Uncharacterized mitochondrial carrier YFR045W (YFR045W), Saccharomyces cerevisiae

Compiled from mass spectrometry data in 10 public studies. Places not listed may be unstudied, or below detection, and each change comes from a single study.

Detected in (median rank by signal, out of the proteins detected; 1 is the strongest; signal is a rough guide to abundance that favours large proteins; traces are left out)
- cultured cells; #2100 of 3900 (7 studies, 1600 to 2900)

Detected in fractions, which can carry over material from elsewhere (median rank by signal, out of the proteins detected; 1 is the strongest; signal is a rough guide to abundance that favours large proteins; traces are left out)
- cultured cells, mitochondria; #1100 of 4100 (1 study)

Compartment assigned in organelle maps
- mitochondrion; yeast cells

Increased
- Saccharomyces cerevisiae chemostat cultures at dilution rate 0.2 per hour | nitrogen limitation (C/N 50) vs carbon limitation | 1.5-fold (n=2)

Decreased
- Saccharomyces cerevisiae cells | 2 h recovery vs YPE growth, wild type | 2.1-fold (n=3)

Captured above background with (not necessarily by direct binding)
- anti-FLAG pull-downs from lysed mitochondria of Saccharomyces cerevisiae | Phb2-FLAG pull-down vs untagged wild-type control, LDS elution | 4.1-fold (n=3)
- streptavidin pull-downs of biotinylated proteins from isolated mitochondria of Saccharomyces cerevisiae | intermembrane space APEX vs no APEX, wild type | quantified only in WT IMS-APEX (n=4)